== Plasma lipids in diabetic db/db versus lean db/m mice at night ==

db/db mice carry two defective copies of the leptin receptor gene, so they overeat, become obese and develop type 2 diabetes. Heterozygous db/m mice stay lean and serve as controls. Plasma was taken from chow-fed male mice at 10 months of age at ZT17, in the dark phase when mice are active and feed. It was profiled by untargeted reversed-phase LC-MS in positive mode, which captures many complex lipids.

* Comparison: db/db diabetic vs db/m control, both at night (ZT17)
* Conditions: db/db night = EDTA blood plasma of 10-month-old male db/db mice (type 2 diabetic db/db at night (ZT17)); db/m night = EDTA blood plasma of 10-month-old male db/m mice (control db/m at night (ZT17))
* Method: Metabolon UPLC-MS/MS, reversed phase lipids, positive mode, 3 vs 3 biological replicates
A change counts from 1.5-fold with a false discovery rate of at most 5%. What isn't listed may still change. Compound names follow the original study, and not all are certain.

Of 165 compounds compared, 17 were higher and 26 lower in “db/db night” than in “db/m night”.

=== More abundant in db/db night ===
* Cer 18:1;O2/18:0	15x, 3/3 agree
* HexCer 18:1;O2/18:0	4x, 3/3 agree
* Cer 18:1;O2/16:0	3x, 3/3 agree
* gamma-Tocopherol or beta-Tocopherol	2.9x, 3/3 agree
* Cer 42:3;O2	2.7x, 3/3 agree
* PC 14:0/20:4	2.7x, 3/3 agree
* Cer 38:1;O2	2.6x, 3/3 agree
* Sphinganine 1-phosphate	2.5x, 3/3 agree
* Cholest-4-en-3-one	2.2x, 3/3 agree
* LPC 20:4	2.1x, 3/3 agree
* LPC 18:1	2x, 3/3 agree
* Campesterol	1.9x, 3/3 agree
* Carotene diol	1.9x, 3/3 agree
* PC 18:0/20:4	1.8x, 3/3 agree
* PC 18:0/18:1	1.8x, 3/3 agree
* LPE 20:4	1.8x, 3/3 agree
* PC 18:1/22:6	1.7x, 3/3 agree

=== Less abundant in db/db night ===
* PE P-16:0/18:2	6.3x, 3/3 agree
* PC P-16:0/18:1	5.9x, 3/3 agree
* SM 39:2;O2	5.1x, 3/3 agree
* PC P-16:0/18:2	5x, 3/3 agree
* PC 14:0/16:0	3.9x, 3/3 agree
* SM 39:1;O2	3.9x, 3/3 agree
* PC P-16:0/16:0	3.7x, 3/3 agree
* SM 37:1;O2	3.3x, 3/3 agree
* PE 18:2_18:2	3.1x, 3/3 agree
* CAR 20:0	3x, 3/3 agree
* SM 40:3;O2	2.8x, 3/3 agree
* CAR 22:0	2.6x, 3/3 agree
* SM 18:2;O2/24:2	2.5x, 3/3 agree
* SM 18:2;O2/23:1	2.4x, 3/3 agree
* SM 18:1;O2/22:1 or SM 18:2;O2/22:0 or SM 16:1;O2/24:1	2.2x, 3/3 agree
* SM 33:1;O2	2.1x, 3/3 agree
* CAR 24:0	2x, 3/3 agree
* SM 18:1;O2/22:0	1.9x, 3/3 agree
* PE P-16:0/20:4	1.9x, 3/3 agree
* CAR 24:1	1.9x, 3/3 agree
* PE P-18:0/18:2	1.9x, 3/3 agree
* PC P-16:0/20:4	1.9x, 3/3 agree
* SM 38:2;O2	1.9x, 3/3 agree
* SM 41:2;O2	1.8x, 3/3 agree
* SM 18:2;O2/16:0 or SM 18:1;O2/16:1	1.8x, 3/3 agree
* PE P-16:0/18:1	1.8x, 3/3 agree

Ceramides and a hexosylceramide with 18:0 or 16:0 chains are higher in the diabetic mice, consistent with the link between ceramide accumulation and obesity-related insulin resistance. Many sphingomyelins, several P-16:0 plasmalogens of PC and PE, and very-long-chain acylcarnitines (CAR 20:0, 22:0, 24:0) are lower.